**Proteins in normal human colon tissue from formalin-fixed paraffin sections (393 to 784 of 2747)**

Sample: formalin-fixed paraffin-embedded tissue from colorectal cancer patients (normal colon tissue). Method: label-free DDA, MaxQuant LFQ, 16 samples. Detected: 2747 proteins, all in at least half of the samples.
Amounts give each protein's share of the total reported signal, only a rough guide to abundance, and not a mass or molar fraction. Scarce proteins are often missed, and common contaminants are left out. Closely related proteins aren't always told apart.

Rank	Gene	Protein name	Abundance (ppm)	Found in
393	DECR1	2,4-dienoyl-CoA reductase [(3E)-enoyl-CoA-producing], mitochondrial	430	16/16
394	PCK2	Phosphoenolpyruvate carboxykinase [GTP], mitochondrial	430	16/16
395	CTSB	Cathepsin B	430	16/16
396	RPS14	Small ribosomal subunit protein uS11	430	16/16
397	FABP5	Fatty acid-binding protein 5	430	16/16
398	CES2	Cocaine esterase	420	16/16
399	APOB	Apolipoprotein B-100	420	16/16
400	COL1A1	Collagen alpha-1(I) chain	420	16/16
401	EZR	Ezrin	420	16/16
402	RAP1B/RAP1BL	Ras-related protein Rap-1b	420	16/16
403	PSMA1	Proteasome subunit alpha type-1	420	16/16
404	RAC1/RAC3	Ras-related C3 botulinum toxin substrate 1	420	16/16
405	LMNB2	Lamin-B2	420	16/16
406	CTNND1	Catenin delta-1	410	16/16
407	RPL31	Large ribosomal subunit protein eL31	410	16/16
408	TES	Testin	410	16/16
409	SERPINA3	Alpha-1-antichymotrypsin	410	16/16
410	POTEE	POTE ankyrin domain family member E	410	16/16
411	ARF1/ARF3	ADP-ribosylation factor 1	410	16/16
412	CSTB	Cystatin-B	410	16/16
413	GOT1	Aspartate aminotransferase, cytoplasmic	410	16/16
414	ARPC1A	Actin related protein 2/3 complex subunit 1A	410	16/16
415	PYGL	Glycogen phosphorylase, liver form	410	16/16
416	STIP1	Stress-induced-phosphoprotein 1	410	16/16
417	CHGA	Chromogranin-A	410	16/16
418	HSPA6/HSPA7	Heat shock 70 kDa protein 6	410	10/16
419	MATR3	Matrin-3	400	16/16
420	MPST	3-mercaptopyruvate sulfurtransferase	400	16/16
421	ATP5F1C	ATP synthase F(1) complex subunit gamma, mitochondrial	400	16/16
422	ACADS	Short-chain specific acyl-CoA dehydrogenase, mitochondrial	400	16/16
423	BGN	Biglycan	400	16/16
424	DARS1	Aspartate--tRNA ligase, cytoplasmic	390	16/16
425	CTSG	Cathepsin G	390	16/16
426	PSME2	Proteasome activator complex subunit 2	390	16/16
427	UGT2B17	UDP-glucuronosyltransferase 2B17	390	11/16
428	COTL1	Coactosin-like protein	390	16/16
429	RPL21	Large ribosomal subunit protein eL21	390	16/16
430	CAPN2	Calpain-2 catalytic subunit	390	16/16
431	SFN	14-3-3 protein sigma	390	16/16
432	RPL12	Large ribosomal subunit protein uL11	380	16/16
433	PGD	6-phosphogluconate dehydrogenase, decarboxylating	380	16/16
434	SOD2	Superoxide dismutase [Mn], mitochondrial	380	16/16
435	PLS1	Plastin-1	380	16/16
436	RPL27	Large ribosomal subunit protein eL27	380	16/16
437	EIF3A	Eukaryotic translation initiation factor 3 subunit A	380	16/16
438	GSTO1	Glutathione S-transferase omega-1	380	16/16
439	DSP	Desmoplakin	380	16/16
440	HNRNPD	Heterogeneous nuclear ribonucleoprotein D0	370	16/16
441	BLVRB	Flavin reductase (NADPH)	370	16/16
442	RTCB	RNA-splicing ligase RtcB homolog	370	16/16
443	RAB5C	Ras-related protein Rab-5C	370	16/16
444	ATP2A2	Sarcoplasmic/endoplasmic reticulum calcium ATPase 2	370	16/16
445	QARS1	Glutamine--tRNA ligase	370	16/16
446	AHSG	Alpha-2-HS-glycoprotein	370	16/16
447	DKFZp686C15213	Uncharacterized protein DKFZp686C15213	370	16/16
448	AK2	Adenylate kinase 2, mitochondrial	370	16/16
449	ILF2	Interleukin enhancer-binding factor 2	370	16/16
450	DLD	Dihydrolipoyl dehydrogenase, mitochondrial	360	16/16
451	IGHG3	Immunoglobulin heavy constant gamma 3	360	16/16
452	LMOD1	Leiomodin-1	360	16/16
453	VDAC1	Non-selective voltage-gated ion channel VDAC1	360	16/16
454	ST13/ST13P5/ST13P4	Hsc70-interacting protein	360	16/16
455	S100A9	Protein S100-A9	360	16/16
456	CP	Ceruloplasmin	360	16/16
457	PDLIM1	PDZ and LIM domain protein 1	360	16/16
458	ARHGDIA	Rho GDP-dissociation inhibitor 1	360	16/16
459	VTN	Vitronectin	360	16/16
460	COPB2	Coatomer subunit beta'	360	16/16
461	RAB10	Ras-related protein Rab-10	350	16/16
462	VPS35	Vacuolar protein sorting-associated protein 35	350	16/16
463	HSD17B10	3-hydroxyacyl-CoA dehydrogenase type-2	350	16/16
464	DDAH1	N(G),N(G)-dimethylarginine dimethylaminohydrolase 1	350	16/16
465	EPRS1	Bifunctional glutamate/proline--tRNA ligase	350	16/16
466	PA2G4	Proliferation-associated protein 2G4	350	16/16
467	JCHAIN	Immunoglobulin J chain	350	16/16
468	ARF4	ADP-ribosylation factor 4	350	16/16
469	COPB1	Coatomer subunit beta	350	16/16
470	ORM1	Alpha-1-acid glycoprotein 1	340	16/16
471	DBI	Acyl-CoA-binding protein	340	16/16
472	RPL17	Large ribosomal subunit protein uL22	340	16/16
473	CAPNS1	Calpain small subunit 1	340	16/16
474	HNRNPL	Heterogeneous nuclear ribonucleoprotein L	340	16/16
475	RNASE2	Non-secretory ribonuclease	340	15/16
476	A8K5T0	Complement factor H	340	16/16
477	SERPINB6	Serpin B6	340	16/16
478	DHX36	ATP-dependent DNA/RNA helicase DHX36	340	15/16
479	DLST	Dihydrolipoyllysine-residue succinyltransferase component of 2-oxoglutarate dehydrogenase complex, mitochondrial	330	16/16
480	RTN4	Reticulon-4	330	16/16
481	CORO1B	Coronin-1B	330	16/16
482	ARHGAP1	Rho GTPase-activating protein 1	330	16/16
483	NDRG1	Protein NDRG1	330	16/16
484	EEF1D	Elongation factor 1-delta	330	16/16
485	GC	Vitamin D-binding protein	330	16/16
486	EIF4A2	Eukaryotic initiation factor 4A-II	330	16/16
487	IDH3A	Isocitrate dehydrogenase [NAD] subunit alpha, mitochondrial	330	16/16
488	RPL26L1/RPL26	Ribosomal protein uL24-like	330	16/16
489	GSTK1	Glutathione S-transferase kappa 1	330	16/16
490	CAPZA1	F-actin-capping protein subunit alpha-1	330	16/16
491	ACO1	Cytoplasmic aconitate hydratase	330	16/16
492	GSR	Glutathione reductase, mitochondrial	330	16/16
493	RNASE3	Eosinophil cationic protein	330	15/16
494	RPL19	Large ribosomal subunit protein eL19	330	15/16
495	UBE2N	Ubiquitin-conjugating enzyme E2 N	330	16/16
496	RAB7A	Ras-related protein Rab-7a	330	16/16
497	ECH1	Delta(3,5)-Delta(2,4)-dienoyl-CoA isomerase, mitochondrial	330	16/16
498	RPL15	Large ribosomal subunit protein eL15	330	16/16
499	EPPK1	Epiplakin	330	16/16
500	FUCA1	Tissue alpha-L-fucosidase	320	16/16
501	SEPTIN11	Septin-11	320	16/16
502	RNPEP	Aminopeptidase B	320	16/16
503	HSD17B4	Peroxisomal multifunctional enzyme type 2	320	16/16
504	PPP1CA	Serine/threonine-protein phosphatase PP1-alpha catalytic subunit	320	16/16
505	GPA33	Cell surface A33 antigen	320	16/16
506	LASP1	LIM and SH3 domain protein 1	320	16/16
507	RPL35A	Large ribosomal subunit protein eL33	320	16/16
508	APCS	Serum amyloid P-component	320	16/16
509	RPL27A	Large ribosomal subunit protein uL15	310	16/16
510	RPL10	Ribosomal protein L10	310	16/16
511	ALDH6A1	Methylmalonate-semialdehyde/malonate-semialdehyde dehydrogenase [acylating], mitochondrial	310	16/16
512	TRIM28	Transcription intermediary factor 1-beta	310	16/16
513	PDLIM3	PDZ and LIM domain protein 3	310	16/16
514	HP1BP3	Heterochromatin protein 1-binding protein 3	310	16/16
515	CYFIP1	Cytoplasmic FMR1-interacting protein 1	310	16/16
516	RPLP2	Large ribosomal subunit protein P2	310	16/16
517	TTR	Transthyretin	310	16/16
518	DNM2	Dynamin-2	310	16/16
519	GLO1	Lactoylglutathione lyase	310	16/16
520	PARVA	Alpha-parvin	310	16/16
521	RPL24	Large ribosomal subunit protein eL24	310	15/16
522	SRSF2	Serine/arginine-rich splicing factor 2	310	16/16
523	NDUFA9	NADH dehydrogenase [ubiquinone] 1 alpha subcomplex subunit 9, mitochondrial	310	16/16
524	JUP	Junction plakoglobin	300	16/16
525	KARS1	Lysine--tRNA ligase	300	16/16
526	ARF5	ADP-ribosylation factor 5	300	16/16
527	VDAC2	Non-selective voltage-gated ion channel VDAC2	300	16/16
528	DDOST	Dolichyl-diphosphooligosaccharide--protein glycosyltransferase 48 kDa subunit	300	16/16
529	CPT1A	Carnitine O-palmitoyltransferase 1, liver isoform	300	15/16
530	VAT1	Synaptic vesicle membrane protein VAT-1 homolog	300	16/16
531	MAPK1	Mitogen-activated protein kinase 1	300	16/16
532	SET	Protein SET	300	16/16
533	B2M	Beta-2-microglobulin	290	16/16
534	COPG1	Coatomer subunit gamma-1	290	16/16
535	RPL22	Large ribosomal subunit protein eL22	290	16/16
536	SLMAP	Sarcolemmal membrane-associated protein	290	16/16
537	KHSRP	Far upstream element-binding protein 2	290	16/16
538	DDB1	DNA damage-binding protein 1	290	16/16
539	ESYT1	Extended synaptotagmin-1	290	16/16
540	SORBS1	Sorbin and SH3 domain-containing protein 1	290	16/16
541	PSMB1	Proteasome subunit beta type-1	290	16/16
542	COX5B	Cytochrome c oxidase subunit 5B, mitochondrial	290	16/16
543	NANS	N-acetylneuraminate-9-phosphate synthase	290	16/16
544	TRAP1	Heat shock protein 75 kDa, mitochondrial	290	16/16
545	NID2	Nidogen-2	290	16/16
546	RNH1	Ribonuclease inhibitor	290	16/16
547	NDUFS2	NADH dehydrogenase [ubiquinone] iron-sulfur protein 2, mitochondrial	290	16/16
548	EPB41L2	Band 4.1-like protein 2	290	16/16
549	CYC1	Cytochrome c1, heme protein, mitochondrial	280	16/16
550	PSMB8	Proteasome subunit beta type-8	280	16/16
551	COL18A1	Collagen alpha-1(XVIII) chain	280	16/16
552	PAPSS2	Bifunctional 3'-phosphoadenosine 5'-phosphosulfate synthase 2	280	15/16
553	PNP	Purine nucleoside phosphorylase	280	16/16
554	AK3	GTP:AMP phosphotransferase AK3, mitochondrial	280	16/16
555	HDLBP	Vigilin	280	16/16
556	DDX1	ATP-dependent RNA helicase DDX1	280	16/16
557	GMDS	GDP-mannose 4,6 dehydratase	280	16/16
558	HSD11B2	11-beta-hydroxysteroid dehydrogenase type 2	280	16/16
559	ATP5PD	ATP synthase peripheral stalk subunit d, mitochondrial	280	16/16
560	RSU1	Ras suppressor protein 1	280	16/16
561	FTH1	Ferritin heavy chain	280	16/16
562	IARS2	Isoleucine--tRNA ligase, mitochondrial	280	16/16
563	PDCD4	Programmed cell death protein 4	280	16/16
564	UGGT1	UDP-glucose:glycoprotein glucosyltransferase 1	280	16/16
565	SNRNP200	U5 small nuclear ribonucleoprotein 200 kDa helicase	280	16/16
566	RPL23	Large ribosomal subunit protein uL14	270	16/16
567	RAB2A	Ras-related protein Rab-2A	270	16/16
568	PARP1	Poly [ADP-ribose] polymerase 1	270	16/16
569	IQGAP2	Ras GTPase-activating-like protein IQGAP2	270	16/16
570	HNRNPF	Heterogeneous nuclear ribonucleoprotein F	270	16/16
571	CFB	Complement factor B	270	16/16
572	ATP1B1	Sodium/potassium-transporting ATPase subunit beta-1	270	16/16
573	VARS1	Valine--tRNA ligase	270	16/16
574	CAPG	Macrophage-capping protein	270	16/16
575	DEFA3/DEFA1	Neutrophil defensin 3	270	12/16
576	ATP6V1A	V-type proton ATPase catalytic subunit A	270	16/16
577	PCCA	Propionyl-CoA carboxylase alpha chain, mitochondrial	270	16/16
578	RPL11	Large ribosomal subunit protein uL5	270	16/16
579	PRDX4	Peroxiredoxin-4	270	16/16
580	DYNLL1	Dynein light chain 1, cytoplasmic	270	16/16
581	TPM4	Tropomyosin alpha-4 chain	270	16/16
582	RPS5	Small ribosomal subunit protein uS7	270	16/16
583	NDUFV1	NADH dehydrogenase [ubiquinone] flavoprotein 1, mitochondrial	270	16/16
584	PSMA7	Proteasome subunit alpha type-7	260	16/16
585	ABHD14B	Putative protein-lysine deacylase ABHD14B	260	16/16
586	EHD1	EH domain-containing protein 1	260	16/16
587	PRPF8	Pre-mRNA-processing-splicing factor 8	260	16/16
588	MTCH2	Mitochondrial carrier homolog 2	260	16/16
589	CAVIN3	Caveolae-associated protein 3	260	16/16
590	LIMA1	LIM domain and actin-binding protein 1	260	15/16
591	DDT/DDTL	D-dopachrome decarboxylase	260	16/16
592	RRAS	Ras-related protein R-Ras	260	16/16
593	MYL12A/MYL12B	Myosin regulatory light chain 12A	260	16/16
594	LAMA4	Laminin subunit alpha-4	260	16/16
595	S100A8	Protein S100-A8	260	16/16
596	HNRNPUL2	Heterogeneous nuclear ribonucleoprotein U-like protein 2	260	16/16
597	RALY	RNA-binding protein Raly	260	16/16
598	RPL34	Large ribosomal subunit protein eL34	260	12/16
599	DDX3X	ATP-dependent RNA helicase DDX3X	260	16/16
600	SOD3	Extracellular superoxide dismutase [Cu-Zn]	260	16/16
601	CD9	CD9 antigen	260	16/16
602	PFKP	ATP-dependent 6-phosphofructokinase, platelet type	260	16/16
603	SEC31A	Protein transport protein Sec31A	260	16/16
604	PSMD2	26S proteasome non-ATPase regulatory subunit 2	260	16/16
605	ERP44	Endoplasmic reticulum resident protein 44	260	16/16
606	FUBP1	Far upstream element-binding protein 1	260	16/16
607	KCTD12	BTB/POZ domain-containing protein KCTD12	260	16/16
608	PDHB	Pyruvate dehydrogenase E1 component subunit beta, mitochondrial	260	16/16
609	SUB1	Activated RNA polymerase II transcriptional coactivator p15	260	16/16
610	SARS1	Serine--tRNA ligase, cytoplasmic	260	16/16
611	SEPTIN7	Septin-7	260	16/16
612	SLC4A1	Band 3 anion transport protein	250	16/16
613	RPL35	Large ribosomal subunit protein uL29	250	15/16
614	PRKAR2A	cAMP-dependent protein kinase type II-alpha regulatory subunit	250	16/16
615	RPL36	Large ribosomal subunit protein eL36	250	16/16
616	NUMA1	Nuclear mitotic apparatus protein 1	250	16/16
617	AKR1B1	Aldo-keto reductase family 1 member B1	250	16/16
618	CLU	Clusterin	250	16/16
619	CPT2	Carnitine O-palmitoyltransferase 2, mitochondrial	250	16/16
620	UBE2V1	Ubiquitin-conjugating enzyme E2 variant 1	250	16/16
621	ARCN1	Coatomer subunit delta	250	16/16
622	CSE1L	Exportin-2	250	16/16
623	UQCRFS1	Cytochrome b-c1 complex subunit Rieske, mitochondrial	250	16/16
624	PDXDC1	Pyridoxal-dependent decarboxylase domain-containing protein 1	250	16/16
625	A1BG	Alpha-1B-glycoprotein	250	16/16
626	EIF2S3/EIF2S3B	Eukaryotic translation initiation factor 2 subunit 3	250	16/16
627	RAB6A/RAB6B	Ras-related protein Rab-6A	250	16/16
628	PPA1	Inorganic pyrophosphatase	250	16/16
629	THY1	Thy-1 membrane glycoprotein	240	16/16
630	PCYOX1	Prenylcysteine oxidase 1	240	16/16
631	AIFM1	Apoptosis-inducing factor 1, mitochondrial	240	16/16
632	PSMD11	26S proteasome non-ATPase regulatory subunit 11	240	16/16
633	ESD	S-formylglutathione hydrolase	240	16/16
634	KIF5B	Kinesin-1 heavy chain	240	16/16
635	GRHPR	Glyoxylate reductase/hydroxypyruvate reductase	240	16/16
636	APOA4	Apolipoprotein A-IV	240	16/16
637	PLG	Plasminogen	240	16/16
638	RAB14	Ras-related protein Rab-14	240	16/16
639	CMPK1	UMP-CMP kinase	240	16/16
640	ANXA7	Annexin A7	240	16/16
641	PSMA6	Proteasome subunit alpha type-6	240	16/16
642	YWHAQ	14-3-3 protein theta	240	16/16
643	DNPEP	Aspartyl aminopeptidase	240	16/16
644	HSD17B11	Estradiol 17-beta-dehydrogenase 11	240	15/16
645	HIBCH	3-hydroxyisobutyryl-CoA hydrolase, mitochondrial	240	16/16
646	HNRNPUL1	Heterogeneous nuclear ribonucleoprotein U-like protein 1	240	16/16
647	MAOB	Amine oxidase [flavin-containing] B	240	16/16
648	ALDH7A1	Alpha-aminoadipic semialdehyde dehydrogenase	230	16/16
649	EIF3C/EIF3CL	Eukaryotic translation initiation factor 3 subunit C	230	16/16
650	EIF3B	Eukaryotic translation initiation factor 3 subunit B	230	16/16
651	SULT1A4/SULT1A3	Sulfotransferase 1A4	230	16/16
652	ATP2B4	Plasma membrane calcium-transporting ATPase 4	230	16/16
653	ITGA5	Integrin alpha-5	230	16/16
654	ASS1	Argininosuccinate synthase	230	16/16
655	HEXB	Beta-hexosaminidase subunit beta	230	16/16
656	NIBAN1	Protein Niban 1	230	16/16
657	ME2	NAD-dependent malic enzyme, mitochondrial	230	16/16
658	PSMA4	Proteasome subunit alpha type-4	230	16/16
659	NSF	Vesicle-fusing ATPase	230	16/16
660	AP2A1	AP-2 complex subunit alpha-1	230	16/16
661	EIF4A3	Eukaryotic initiation factor 4A-III	230	16/16
662	SF3B3	Splicing factor 3B subunit 3	230	16/16
663	RAB1B	Ras-related protein Rab-1B	230	16/16
664	RPS17	Small ribosomal subunit protein eS17	230	16/16
665	NARS1	Asparagine--tRNA ligase, cytoplasmic	230	16/16
666	FKBP4	Peptidyl-prolyl cis-trans isomerase FKBP4	230	16/16
667	LRBA	Lipopolysaccharide-responsive and beige-like anchor protein	230	15/16
668	GLOD4	Glyoxalase domain-containing protein 4	230	16/16
669	NUCB1	Nucleobindin-1	220	16/16
670	NAP1L4	Nucleosome assembly protein 1-like 4	220	16/16
671	RBMX	RNA-binding motif protein, X chromosome	220	16/16
672	HSPB6	Heat shock protein beta-6	220	16/16
673	SUCLG1	Succinate--CoA ligase [ADP/GDP-forming] subunit alpha, mitochondrial	220	16/16
674	IVD	Isovaleryl-CoA dehydrogenase, mitochondrial	220	16/16
675	PRG2	Bone marrow proteoglycan	220	14/16
676	ERAP1	Endoplasmic reticulum aminopeptidase 1	220	16/16
677	SERBP1	SERPINE1 mRNA-binding protein 1	220	16/16
678	PAICS	Bifunctional phosphoribosylaminoimidazole carboxylase/phosphoribosylaminoimidazole succinocarboxamide synthetase	220	16/16
679	BCAP31	B-cell receptor-associated protein 31	220	16/16
680	RPS6	Small ribosomal subunit protein eS6	220	16/16
681	SYNCRIP	Heterogeneous nuclear ribonucleoprotein Q	220	16/16
682	PSMA3	Proteasome subunit alpha type-3	220	16/16
683	LMAN1	Protein ERGIC-53	220	16/16
684	TYMP	Thymidine phosphorylase	220	16/16
685	IARS1	Isoleucine--tRNA ligase, cytoplasmic	220	16/16
686	CDH1	Cadherin-1	220	13/16
687	HSPA4	Heat shock 70 kDa protein 4	220	16/16
688	SLC12A2	Solute carrier family 12 member 2	220	16/16
689	APEX1	DNA repair nuclease/redox regulator APEX1	220	16/16
690	RPS12	Small ribosomal subunit protein eS12	220	16/16
691	APMAP	Adipocyte plasma membrane-associated protein	220	16/16
692	TNXB	Tenascin-X	220	16/16
693	SNX2	Sorting nexin-2	220	16/16
694	RARS1	Arginine--tRNA ligase, cytoplasmic	220	16/16
695	ASAH1	ceramidase	220	16/16
696	MYOF	Myoferlin	220	16/16
697	RPL9	Large ribosomal subunit protein uL6	220	16/16
698	AKR1C1	Aldo-keto reductase family 1 member C1	210	16/16
699	YBX1	Y-box-binding protein 1	210	16/16
700	ASL	Argininosuccinate lyase	210	16/16
701	SNRPD1	Small nuclear ribonucleoprotein Sm D1	210	16/16
702	WARS1	Tryptophan--tRNA ligase, cytoplasmic	210	16/16
703	STOM	Stomatin	210	16/16
704	SEPTIN9	Septin-9	210	16/16
705	CAPZA2	F-actin-capping protein subunit alpha-2	210	16/16
706	PGM2	Phosphopentomutase	210	16/16
707	FTL	Ferritin light chain	210	16/16
708	ABHD11	sn-1-specific diacylglycerol lipase ABHD11	210	16/16
709	GCN1	Stalled ribosome sensor GCN1	210	16/16
710	EML4	Echinoderm microtubule-associated protein-like 4	210	14/16
711	GATD3	Glutamine amidotransferase-like class 1 domain-containing protein 3, mitochondrial	210	16/16
712	DLAT	Dihydrolipoyllysine-residue acetyltransferase component of pyruvate dehydrogenase complex, mitochondrial	210	16/16
713	ZYX	Zyxin	210	16/16
714	ITIH1	Inter-alpha-trypsin inhibitor heavy chain H1	200	16/16
715	AARS1	Alanine--tRNA ligase, cytoplasmic	200	16/16
716	SORBS2	Sorbin and SH3 domain-containing protein 2	200	15/16
717	PDHA1	Pyruvate dehydrogenase E1 component subunit alpha, somatic form, mitochondrial	200	16/16
718	CTSC	Dipeptidyl peptidase 1	200	16/16
719	HNRNPH1	Heterogeneous nuclear ribonucleoprotein H	200	16/16
720	FARSB	Phenylalanine--tRNA ligase beta subunit	200	16/16
721	SHMT2	Serine hydroxymethyltransferase, mitochondrial	200	14/16
722	SULT1B1	Sulfotransferase 1B1	200	14/16
723	EIF2S1	Eukaryotic translation initiation factor 2 subunit 1	200	16/16
724	PCBP2	Poly(rC)-binding protein 2	200	16/16
725	TUBB6	Tubulin beta-6 chain	200	16/16
726	SF3B1	Splicing factor 3B subunit 1	200	16/16
727	LAMB1	Laminin subunit beta-1	200	16/16
728	ITGA1	Integrin alpha-1	200	16/16
729	CD44	CD44 antigen	200	16/16
730	APRT	Adenine phosphoribosyltransferase	200	16/16
731	HDGF	Hepatoma-derived growth factor	200	16/16
732	SLC25A24	Mitochondrial adenyl nucleotide antiporter SLC25A24	200	16/16
733	EIF3L	Eukaryotic translation initiation factor 3 subunit L	190	16/16
734	SDHB	Succinate dehydrogenase [ubiquinone] iron-sulfur subunit, mitochondrial	190	16/16
735	AKR7A2	Aflatoxin B1 aldehyde reductase member 2	190	16/16
736	ANP32A	Acidic leucine-rich nuclear phosphoprotein 32 family member A	190	16/16
737	SERPING1	Plasma protease C1 inhibitor	190	16/16
738	XPO1	Exportin-1	190	16/16
739	SRSF3	Serine/arginine-rich splicing factor 3	190	16/16
740	RPS6KA3	Ribosomal protein S6 kinase alpha-3	190	16/16
741	ACOT2	Acyl-coenzyme A thioesterase 2, mitochondrial	190	16/16
742	FKBP3	Peptidyl-prolyl cis-trans isomerase FKBP3	190	16/16
743	VASP	Vasodilator-stimulated phosphoprotein	190	16/16
744	NIBAN2	Protein Niban 2	190	16/16
745	ATP5ME	ATP synthase F(0) complex subunit e, mitochondrial	190	15/16
746	DCTN2	Dynactin subunit 2	190	16/16
747	FBLN1	Fibulin-1	190	16/16
748	RPL13A/RPL13AP3	Large ribosomal subunit protein uL13	190	16/16
749	RCN1	Reticulocalbin-1	190	16/16
750	ACLY	ATP-citrate synthase	190	16/16
751	PSMC6	26S proteasome regulatory subunit 10B	190	16/16
752	ACADM	Medium-chain specific acyl-CoA dehydrogenase, mitochondrial	190	16/16
753	NMES1	Normal mucosa of esophagus-specific gene 1 protein	190	16/16
754	CDC42	Cell division control protein 42 homolog	190	16/16
755	PSMD3	26S proteasome non-ATPase regulatory subunit 3	190	16/16
756	GSTM3	Glutathione S-transferase Mu 3	190	16/16
757	TARS1	Threonine--tRNA ligase 1, cytoplasmic	190	16/16
758	GSS	Glutathione synthetase	190	16/16
759	PSMB4	Proteasome subunit beta type-4	190	16/16
760	VCAN	Versican core protein	190	16/16
761	HLA-DRA	HLA class II histocompatibility antigen, DR alpha chain	190	16/16
762	AK1	Adenylate kinase isoenzyme 1	190	16/16
763	HUWE1	E3 ubiquitin-protein ligase HUWE1	190	16/16
764	HSPA2	Heat shock-related 70 kDa protein 2	190	16/16
765	PSMC5	26S proteasome regulatory subunit 8	180	16/16
766	TMEM43	Transmembrane protein 43	180	16/16
767	RPS26/RPS26P11	Small ribosomal subunit protein eS26	180	15/16
768	MAPRE1	Microtubule-associated protein RP/EB family member 1	180	16/16
769	DDX5	Probable ATP-dependent RNA helicase DDX5	180	16/16
770	DPT	Dermatopontin	180	16/16
771	SRSF1	Serine/arginine-rich splicing factor 1	180	16/16
772	GPX1	Glutathione peroxidase 1	180	16/16
773	CMBL	Carboxymethylenebutenolidase homolog	180	16/16
774	LMAN2	Vesicular integral-membrane protein VIP36	180	16/16
775	ITIH2	Inter-alpha-trypsin inhibitor heavy chain H2	180	16/16
776	LRP1	Prolow-density lipoprotein receptor-related protein 1	180	16/16
777	ASPN	Asporin	180	16/16
778	FGFR2	Fibroblast growth factor receptor 2	180	16/16
779	ARPC3	Actin-related protein 2/3 complex subunit 3	180	16/16
780	PADI2	Protein-arginine deiminase type-2	180	16/16
781	SNRPD3	Small nuclear ribonucleoprotein Sm D3	180	14/16
782	PLOD3	Multifunctional procollagen lysine hydroxylase and glycosyltransferase LH3	180	13/16
783	TBCA	Tubulin-specific chaperone A	180	16/16
784	VPS26A	Vacuolar protein sorting-associated protein 26A	180	16/16